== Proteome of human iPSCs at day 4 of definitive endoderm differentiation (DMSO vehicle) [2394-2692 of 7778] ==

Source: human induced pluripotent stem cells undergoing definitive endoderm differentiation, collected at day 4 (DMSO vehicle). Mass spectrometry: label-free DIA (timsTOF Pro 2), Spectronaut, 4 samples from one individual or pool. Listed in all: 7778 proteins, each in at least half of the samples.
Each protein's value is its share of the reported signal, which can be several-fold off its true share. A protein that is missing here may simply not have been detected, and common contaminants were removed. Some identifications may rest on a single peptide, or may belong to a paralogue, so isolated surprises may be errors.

Rank	Gene	Protein name	Share (ppm)	Seen in
2394	TEX10	Testis-expressed protein 10	69	4/4
2395	TFB1M	Dimethyladenosine transferase 1, mitochondrial	69	4/4
2396	ZMYND8	MYND-type zinc finger-containing chromatin reader ZMYND8	69	4/4
2397	GPAA1	GPI-anchor transamidase component GPAA1	69	4/4
2398	NFU1	NFU1 iron-sulfur cluster scaffold homolog, mitochondrial	69	4/4
2399	TIGAR	Fructose-2,6-bisphosphatase TIGAR	69	4/4
2400	NOB1	RNA-binding protein NOB1	69	4/4
2401	PSEN1	Presenilin-1	69	4/4
2402	ASPSCR1	Tether containing UBX domain for GLUT4	69	4/4
2403	CEP135	Centrosomal protein of 135 kDa	69	4/4
2404	TMEM167A	Protein kish-A	69	4/4
2405	SGO2	Shugoshin 2	69	4/4
2406	ANOS1	Anosmin-1	69	4/4
2407	MAK16	Protein MAK16 homolog	69	4/4
2408	SMS	Spermine synthase	69	4/4
2409	BROX	BRO1 domain-containing protein BROX	69	4/4
2410	ZBTB10	Zinc finger and BTB domain-containing protein 10	69	4/4
2411	MAN2B1	Lysosomal alpha-mannosidase	68	4/4
2412	PDCD2L	Programmed cell death protein 2-like	68	4/4
2413	ERC1	ELKS/Rab6-interacting/CAST family member 1	68	4/4
2414	CCDC9	Coiled-coil domain-containing protein 9	68	4/4
2415	ROR1	Inactive tyrosine-protein kinase transmembrane receptor ROR1	68	4/4
2416	SMARCD2	SWI/SNF-related matrix-associated actin-dependent regulator of chromatin subfamily D member 2	68	4/4
2417	MORF4L2	Mortality factor 4-like protein 2	68	4/4
2418	RBM12B	RNA-binding protein 12B	68	4/4
2419	FIS1	Mitochondrial fission 1 protein	68	4/4
2420	XXYLT1	Xyloside xylosyltransferase 1	68	4/4
2421	NAA25	N-alpha-acetyltransferase 25, NatB auxiliary subunit	68	4/4
2422	EHD4	EH domain-containing protein 4	68	4/4
2423	BRIX1	Ribosome biogenesis protein BRX1 homolog	68	4/4
2424	MRPS2	Small ribosomal subunit protein uS2m	68	4/4
2425	SALL1	Sal-like protein 1	68	4/4
2426	HSPB8	Heat shock protein beta-8	68	4/4
2427	CUL5	Cullin-5	68	4/4
2428	MMAB	Corrinoid adenosyltransferase MMAB	68	4/4
2429	SENP3	Sentrin-specific protease 3	68	4/4
2430	PDXP	Chronophin	68	4/4
2431	PLRG1	Pleiotropic regulator 1	68	4/4
2432	TOMM20	Mitochondrial import receptor subunit TOM20 homolog	68	4/4
2433	PCBP4	Poly(rC)-binding protein 4	68	4/4
2434	SRPRB	Signal recognition particle receptor subunit beta	68	4/4
2435	MLH1	DNA mismatch repair protein Mlh1	68	4/4
2436	PRPS1	Ribose-phosphate pyrophosphokinase 1	68	4/4
2437	PSMB1	Proteasome subunit beta type-1	68	4/4
2438	UBQLN2	Ubiquilin-2	67	4/4
2439	PELO	Protein pelota homolog	67	4/4
2440	ACADVL	Very long-chain specific acyl-CoA dehydrogenase, mitochondrial	67	4/4
2441	DPF2	Zinc finger protein ubi-d4	67	4/4
2442	HPCA	Neuron-specific calcium-binding protein hippocalcin	67	4/4
2443	LSM5	U6 snRNA-associated Sm-like protein LSm5	67	4/4
2444	CAPNS1	Calpain small subunit 1	67	4/4
2445	IFT140	Intraflagellar transport protein 140 homolog	67	4/4
2446	POLR1A	DNA-directed RNA polymerase I subunit RPA1	67	4/4
2447	TSN	Translin	67	4/4
2448	CABP7	Calcium-binding protein 7	67	4/4
2449	KBTBD3	Kelch repeat and BTB domain-containing protein 3	67	4/4
2450	TMTC3	Protein O-mannosyl-transferase TMTC3	67	4/4
2451	GCLM	Glutamate--cysteine ligase regulatory subunit	67	4/4
2452	HEXA	Beta-hexosaminidase subunit alpha	67	4/4
2453	ITGB5	Integrin beta-5	67	4/4
2454	NCK1	SH2/SH3 adapter protein NCK1	67	4/4
2455	DDX31	ATP-dependent DNA helicase DDX31	67	4/4
2456	KHDRBS3	KH domain-containing, RNA-binding, signal transduction-associated protein 3	67	4/4
2457	MRPS6	Small ribosomal subunit protein bS6m	67	4/4
2458	TMEM14C	Transmembrane protein 14C	67	4/4
2459	ATP1B1	Sodium/potassium-transporting ATPase subunit beta-1	67	4/4
2460	TOMM22	Mitochondrial import receptor subunit TOM22 homolog	67	4/4
2461	ALG5	Dolichyl-phosphate beta-glucosyltransferase	66	4/4
2462	TOX4	TOX high mobility group box family member 4	66	4/4
2463	PPM1F	Protein phosphatase 1F	66	4/4
2464	NUP58	Nucleoporin p58/p45	66	4/4
2465	MCU	Calcium uniporter protein, mitochondrial	66	4/4
2466	CNOT7	CCR4-NOT transcription complex subunit 7	66	4/4
2467	RNF20	E3 ubiquitin-protein ligase BRE1A	66	4/4
2468	PHAX	Phosphorylated adapter RNA export protein	66	4/4
2469	ACP2	Lysosomal acid phosphatase	66	4/4
2470	UCHL5	Ubiquitin carboxyl-terminal hydrolase isozyme L5	66	4/4
2471	RRP1B	Ribosomal RNA processing protein 1 homolog B	66	4/4
2472	ASH2L	Set1/Ash2 histone methyltransferase complex subunit ASH2	66	4/4
2473	ZNG1A	Zinc-regulated GTPase metalloprotein activator 1A	66	4/4
2474	RFT1	Man(5)GlcNAc(2)-PP-dolichol translocation protein RFT1	66	4/4
2475	PIGS	GPI-anchor transamidase component PIGS	66	4/4
2476	SNX9	Sorting nexin-9	66	4/4
2477	CUL1	Cullin-1	66	4/4
2478	PLGRKT	Plasminogen receptor (KT)	66	4/4
2479	DUSP3	Dual specificity protein phosphatase 3	66	4/4
2480	LAMTOR2	Ragulator complex protein LAMTOR2	66	4/4
2481	RAP1BL	Ras-related protein Rap-1b-like protein	66	4/4
2482	HELZ2	3'-5' exoribonuclease HELZ2	66	4/4
2483	CBX1	Chromobox protein homolog 1	66	4/4
2484	MRPL1	Large ribosomal subunit protein uL1m	66	4/4
2485	C11orf54	Ester hydrolase C11orf54	66	4/4
2486	MAGOH	Protein mago nashi homolog	66	4/4
2487	ARFGAP2	ADP-ribosylation factor GTPase-activating protein 2	66	4/4
2488	SDHA	Succinate dehydrogenase [ubiquinone] flavoprotein subunit, mitochondrial	66	4/4
2489	AIDA	Axin interactor, dorsalization-associated protein	66	4/4
2490	STAU2	Double-stranded RNA-binding protein Staufen homolog 2	66	4/4
2491	CPSF3	Cleavage and polyadenylation specificity factor subunit 3	66	4/4
2492	MAP1S	Microtubule-associated protein 1S	66	4/4
2493	GGH	Gamma-glutamyl hydrolase	66	4/4
2494	TNC	Tenascin	66	4/4
2495	HDAC5	Histone deacetylase 5	66	4/4
2496	HM13	Signal peptide peptidase	66	4/4
2497	BCR	Breakpoint cluster region protein	66	4/4
2498	BIN1	Myc box-dependent-interacting protein 1	66	4/4
2499	COCH	Cochlin	66	4/4
2500	ZFP36L1	mRNA decay activator protein ZFP36L1	66	4/4
2501	MRPL10	Large ribosomal subunit protein uL10m	65	4/4
2502	USP19	Ubiquitin carboxyl-terminal hydrolase 19	65	4/4
2503	CCDC22	Coiled-coil domain-containing protein 22	65	4/4
2504	GALNT1	Polypeptide N-acetylgalactosaminyltransferase 1	65	4/4
2505	COX5B	Cytochrome c oxidase subunit 5B, mitochondrial	65	4/4
2506	UTP6	U3 small nucleolar RNA-associated protein 6 homolog	65	4/4
2507	BRD8	Bromodomain-containing protein 8	65	4/4
2508	MTMR6	Phosphatidylinositol-3,5-bisphosphate 3-phosphatase MTMR6	65	4/4
2509	ESRP2	Epithelial splicing regulatory protein 2	65	4/4
2510	SMG6	Telomerase-binding protein EST1A	65	4/4
2511	PARD6G	Partitioning defective 6 homolog gamma	65	4/4
2512	CA14	Carbonic anhydrase 14	65	4/4
2513	FIG4	Polyphosphoinositide phosphatase	65	4/4
2514	ASL	Argininosuccinate lyase	65	4/4
2515	CCNB1	G2/mitotic-specific cyclin-B1	65	4/4
2516	MRPS35	Small ribosomal subunit protein mS35	65	4/4
2517	SLC25A35	Solute carrier family 25 member 35	65	3/4
2518	SRPK1	SRSF protein kinase 1	65	4/4
2519	EPB41	Protein 4.1	65	4/4
2520	KIFC1	Kinesin-like protein KIFC1	65	4/4
2521	GOLPH3	Golgi phosphoprotein 3	65	4/4
2522	POP1	Ribonucleases P/MRP protein subunit POP1	65	4/4
2523	NUP188	Nucleoporin NUP188	65	4/4
2524	SLC16A1	Monocarboxylate transporter 1	65	4/4
2525	C8orf82	UPF0598 protein C8orf82	65	4/4
2526	NSA2	Ribosome biogenesis protein NSA2 homolog	65	4/4
2527	CHPF	Chondroitin sulfate synthase 2	65	4/4
2528	METAP2	Methionine aminopeptidase 2	65	4/4
2529	SCYL2	SCY1-like protein 2	65	4/4
2530	UFL1	E3 UFM1-protein ligase 1	65	4/4
2531	SELENBP1	Methanethiol oxidase	65	4/4
2532	DDX10	Probable ATP-dependent RNA helicase DDX10	65	4/4
2533	RAMAC	RNA guanine-N7 methyltransferase activating subunit	64	4/4
2534	ATP6V0A1	V-type proton ATPase 116 kDa subunit a 1	64	4/4
2535	LDB1	LIM domain-binding protein 1	64	4/4
2536	PCYT1B	Choline-phosphate cytidylyltransferase B	64	4/4
2537	SMPD4	Sphingomyelin phosphodiesterase 4	64	4/4
2538	SAP30BP	SAP30-binding protein	64	4/4
2539	KPNA1	Importin subunit alpha-5	64	4/4
2540	CMBL	Carboxymethylenebutenolidase homolog	64	4/4
2541	OXSR1	Serine/threonine-protein kinase OSR1	64	4/4
2542	CNPY3	Protein canopy homolog 3	64	4/4
2543	ARFGEF1	Brefeldin A-inhibited guanine nucleotide-exchange protein 1	64	4/4
2544	GPC1	Glypican-1	64	4/4
2545	PEG10	Retrotransposon-derived protein PEG10	64	4/4
2546	SPTLC1	Serine palmitoyltransferase 1	64	4/4
2547	ZNF654	Zinc finger protein 654	64	4/4
2548	RNF114	E3 ubiquitin-protein ligase RNF114	64	4/4
2549	GRPEL1	GrpE protein homolog 1, mitochondrial	64	4/4
2550	SLC30A7	Zinc transporter 7	64	4/4
2551	ALG8	Dolichyl pyrophosphate Glc1Man9GlcNAc2 alpha-1,3-glucosyltransferase	64	4/4
2552	ATP5PF	ATP synthase peripheral stalk subunit F6, mitochondrial	64	4/4
2553	PDCL3	Phosducin-like protein 3	64	4/4
2554	WDR33	pre-mRNA 3' end processing protein WDR33	64	4/4
2555	TBC1D17	TBC1 domain family member 17	64	4/4
2556	ILVBL	2-hydroxyacyl-CoA lyase 2	64	4/4
2557	GPT2	Alanine aminotransferase 2	64	4/4
2558	MRPL49	Large ribosomal subunit protein mL49	64	4/4
2559	MRPS22	Small ribosomal subunit protein mS22	64	4/4
2560	COX7A2	Cytochrome c oxidase subunit 7A2, mitochondrial	64	4/4
2561	MAP2K7	Dual specificity mitogen-activated protein kinase kinase 7	64	4/4
2562	DNTTIP2	Deoxynucleotidyltransferase terminal-interacting protein 2	64	4/4
2563	RAB33B	Ras-related protein Rab-33B	64	4/4
2564	ATP6V0A2	V-type proton ATPase 116 kDa subunit a 2	64	4/4
2565	CLPTM1L	Lipid scramblase CLPTM1L	64	4/4
2566	APIP	Methylthioribulose-1-phosphate dehydratase	64	4/4
2567	DR1	Protein Dr1	63	4/4
2568	RBM34	RNA-binding protein 34	63	4/4
2569	UTP14A	U3 small nucleolar RNA-associated protein 14 homolog A	63	4/4
2570	GEMIN4	Gem-associated protein 4	63	4/4
2571	COG4	Conserved oligomeric Golgi complex subunit 4	63	4/4
2572	HELLS	Lymphoid-specific helicase	63	4/4
2573	NR2F6	Nuclear receptor subfamily 2 group F member 6	63	4/4
2574	HTRA2	Serine protease HTRA2, mitochondrial	63	4/4
2575	CYB5R1	NADH-cytochrome b5 reductase 1	63	4/4
2576	SELENON	Selenoprotein N	63	4/4
2577	CHD3	Chromodomain-helicase-DNA-binding protein 3	63	4/4
2578	BDH2	Dehydrogenase/reductase SDR family member 6	63	4/4
2579	SAP18	Histone deacetylase complex subunit SAP18	63	4/4
2580	ZBTB8OS	Protein archease	63	4/4
2581	SDE2	Splicing regulator SDE2	63	4/4
2582	GNAS	Guanine nucleotide-binding protein G(s) subunit alpha isoforms short	63	4/4
2583	THOC7	THO complex subunit 7	63	4/4
2584	ADPRH	ADP-ribosylhydrolase ARH1	63	4/4
2585	EPHA5	Ephrin type-A receptor 5	63	4/4
2586	RAD23A	UV excision repair protein RAD23 homolog A	63	4/4
2587	MRPS21	Small ribosomal subunit protein bS21m	63	4/4
2588	ALCAM	CD166 antigen	63	4/4
2589	TRABD	TraB domain-containing protein	63	4/4
2590	TP53I3	Quinone oxidoreductase PIG3	63	4/4
2591	RHOG	Rho-related GTP-binding protein RhoG	63	4/4
2592	GNL3	Guanine nucleotide-binding protein-like 3	63	4/4
2593	TMED2	Transmembrane emp24 domain-containing protein 2	62	4/4
2594	GOLGA7	Golgin subfamily A member 7	62	4/4
2595	EIF3J	Eukaryotic translation initiation factor 3 subunit J	62	4/4
2596	VPS11	Vacuolar protein sorting-associated protein 11 homolog	62	4/4
2597	APOBEC3F	DNA dC->dU-editing enzyme APOBEC-3F	62	4/4
2598	YAP1	Transcriptional coactivator YAP1	62	4/4
2599	RFK	Riboflavin kinase	62	4/4
2600	NDUFS5	NADH dehydrogenase [ubiquinone] iron-sulfur protein 5	62	4/4
2601	NUDT16L1	Tudor-interacting repair regulator protein	62	4/4
2602	ASMTL	Probable bifunctional dTTP/UTP pyrophosphatase/methyltransferase protein	62	4/4
2603	AMPD2	AMP deaminase 2	62	4/4
2604	ANKS1A	Ankyrin repeat and SAM domain-containing protein 1A	62	4/4
2605	CHMP1A	Charged multivesicular body protein 1a	62	4/4
2606	UQCRQ	Cytochrome b-c1 complex subunit 8	62	4/4
2607	KRTCAP2	Dolichyl-diphosphooligosaccharide--protein glycosyltransferase subunit KCP2	62	4/4
2608	DHX57	Putative ATP-dependent RNA helicase DHX57	62	4/4
2609	MRPS34	Small ribosomal subunit protein mS34	62	4/4
2610	RNASEH1	Ribonuclease H1	62	4/4
2611	AFTPH	Aftiphilin	62	4/4
2612	EPB41L3	Band 4.1-like protein 3	62	4/4
2613	ITGAE	Integrin alpha-E	62	4/4
2614	ALG2	Alpha-1,3/1,6-mannosyltransferase ALG2	62	4/4
2615	AGA	N(4)-(beta-N-acetylglucosaminyl)-L-asparaginase	62	4/4
2616	PWP1	Periodic tryptophan protein 1 homolog	62	4/4
2617	SPATS2L	SPATS2-like protein	62	4/4
2618	ICOSLG	ICOS ligand	62	4/4
2619	RHOB	Rho-related GTP-binding protein RhoB	62	4/4
2620	PPP1R12A	Protein phosphatase 1 regulatory subunit 12A	62	4/4
2621	AFG2A	ATPase family gene 2 protein homolog A	62	4/4
2622	SETMAR	Histone-lysine N-methyltransferase SETMAR	62	4/4
2623	STX12	Syntaxin-12	62	4/4
2624	DDX56	Probable ATP-dependent RNA helicase DDX56	62	4/4
2625	PARN	Poly(A)-specific ribonuclease PARN	62	4/4
2626	SGO1	Shugoshin 1	62	4/4
2627	NIBAN2	Protein Niban 2	61	4/4
2628	CDK17	Cyclin-dependent kinase 17	61	4/4
2629	SARS2	Serine--tRNA ligase, mitochondrial	61	4/4
2630	MVK	Mevalonate kinase	61	4/4
2631	DHX8	ATP-dependent RNA helicase DHX8	61	4/4
2632	CDC42BPB	Serine/threonine-protein kinase MRCK beta	61	4/4
2633	POLRMT	DNA-directed RNA polymerase, mitochondrial	61	4/4
2634	BABAM1	BRISC and BRCA1-A complex member 1	61	4/4
2635	ADISSP	Adipose-secreted signaling protein	61	4/4
2636	ORC3	Origin recognition complex subunit 3	61	4/4
2637	PCCA	Propionyl-CoA carboxylase alpha chain, mitochondrial	61	4/4
2638	CSNK2A2	Casein kinase II subunit alpha'	61	4/4
2639	PDIA5	Protein disulfide-isomerase A5	61	4/4
2640	RUFY1	RUN and FYVE domain-containing protein 1	61	4/4
2641	ABCC4	ATP-binding cassette sub-family C member 4	61	4/4
2642	AASS	Alpha-aminoadipic semialdehyde synthase, mitochondrial	61	4/4
2643	CDH3	Cadherin-3	61	4/4
2644	IDH3A	Isocitrate dehydrogenase [NAD] subunit alpha, mitochondrial	61	4/4
2645	ENOPH1	Enolase-phosphatase E1	61	4/4
2646	DTD1	D-aminoacyl-tRNA deacylase 1	61	4/4
2647	RAB13	Ras-related protein Rab-13	61	4/4
2648	HMOX2	Heme oxygenase 2	61	4/4
2649	CPT2	Carnitine O-palmitoyltransferase 2, mitochondrial	61	4/4
2650	CACNA2D1	Voltage-dependent calcium channel subunit alpha-2/delta-1	61	4/4
2651	PPCS	Phosphopantothenate--cysteine ligase	61	4/4
2652	CEP170	Centrosomal protein of 170 kDa	61	4/4
2653	ZFYVE19	Abscission/NoCut checkpoint regulator	61	4/4
2654	OSBPL11	Oxysterol-binding protein-related protein 11	61	4/4
2655	PUS1	Pseudouridylate synthase 1 homolog	61	4/4
2656	ATAD1	Outer mitochondrial transmembrane helix translocase	61	4/4
2657	AGTRAP	Type-1 angiotensin II receptor-associated protein	61	4/4
2658	MRPL38	Large ribosomal subunit protein mL38	61	4/4
2659	CREB1	Cyclic AMP-responsive element-binding protein 1	61	4/4
2660	TLE3	Transducin-like enhancer protein 3	61	4/4
2661	CASP3	Caspase-3	61	4/4
2662	MORC2	ATPase MORC2	61	4/4
2663	MRPL54	Large ribosomal subunit protein mL54	60	4/4
2664	NIT2	Omega-amidase NIT2	60	4/4
2665	MCTS1	Malignant T-cell-amplified sequence 1	60	4/4
2666	DNM1L	Dynamin-1-like protein	60	4/4
2667	CANT1	Soluble calcium-activated nucleotidase 1	60	4/4
2668	BCAP31	B-cell receptor-associated protein 31	60	4/4
2669	NCAPH	Condensin complex subunit 2	60	4/4
2670	DDAH1	N(G),N(G)-dimethylarginine dimethylaminohydrolase 1	60	4/4
2671	SFN	14-3-3 protein sigma	60	4/4
2672	MVD	Diphosphomevalonate decarboxylase	60	4/4
2673	SYNGR2	Synaptogyrin-2	60	4/4
2674	TRMT1	tRNA (guanine(26)-N(2))-dimethyltransferase	60	4/4
2675	ZNF48	Zinc finger protein 48	60	4/4
2676	ATP6V1E1	V-type proton ATPase subunit E 1	60	4/4
2677	CKAP2	Cytoskeleton-associated protein 2	60	4/4
2678	RNF214	RING finger protein 214	60	4/4
2679	SNX6	Sorting nexin-6	60	4/4
2680	PLS1	Plastin-1	60	4/4
2681	CBL	E3 ubiquitin-protein ligase CBL	60	4/4
2682	UBE4A	Ubiquitin conjugation factor E4 A	60	4/4
2683	ZMYM3	Zinc finger MYM-type protein 3	60	4/4
2684	NT5C	5'(3')-deoxyribonucleotidase, cytosolic type	60	4/4
2685	TMEM41B	Transmembrane protein 41B	60	4/4
2686	RNMT	mRNA cap guanine-N(7) methyltransferase	60	4/4
2687	TSTD1	Thiosulfate:glutathione sulfurtransferase	60	4/4
2688	KNTC1	Kinetochore-associated protein 1	60	4/4
2689	INF2	Inverted formin-2	60	4/4
2690	RRAGA	Ras-related GTP-binding protein A	60	4/4
2691	BYSL	Bystin	60	4/4
2692	AAR2	Protein AAR2 homolog	60	4/4